## Whole Xenopus tropicalis tadpoles after 2-deoxyglucose injection versus tracer-only injection: negative-ion metabolites

Stage 41 Xenopus tropicalis tadpoles received a tail-vein injection of 4 nmol 2-deoxyglucose together with a fluorescent dextran tracer. Controls received the tracer alone, and whole animals were collected 24 hours later. 2-Deoxyglucose is taken up like glucose and phosphorylated by hexokinase, but the product cannot proceed through glycolysis, so it blocks glucose use.

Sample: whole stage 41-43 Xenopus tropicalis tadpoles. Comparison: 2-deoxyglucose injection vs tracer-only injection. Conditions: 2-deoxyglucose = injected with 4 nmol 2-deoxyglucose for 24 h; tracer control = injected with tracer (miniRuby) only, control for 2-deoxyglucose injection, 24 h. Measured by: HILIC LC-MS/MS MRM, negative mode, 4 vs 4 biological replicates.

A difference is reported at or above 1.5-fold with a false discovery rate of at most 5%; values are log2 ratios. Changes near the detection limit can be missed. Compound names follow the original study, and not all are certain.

Of 90 compounds compared, 4 were higher and 4 lower in “2-deoxyglucose” than in “tracer control”.

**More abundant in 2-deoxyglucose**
Itaconic acid: +1.3, 4/4 agree; Acetylphosphate: +1.1, 4/4 agree; Homogentisic acid: +0.8, 4/4 agree; Indole-2-carboxylic acid: +0.7, 4/4 agree.

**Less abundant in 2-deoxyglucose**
Uric acid: -1.4, 4/4 agree; Inositol: -1.4, 4/4 agree; 3-Hydroxybutyric acid: -1.0, 4/4 agree; Guanidoacetic acid: -0.6, 4/4 agree.

Itaconic acid and acetylphosphate rise, while uric acid, inositol and 3-hydroxybutyrate fall. Phosphorylated 2-deoxyglucose builds up in treated tissue and can interfere with targeted measurements of sugar phosphates, so single large shifts in that class deserve caution.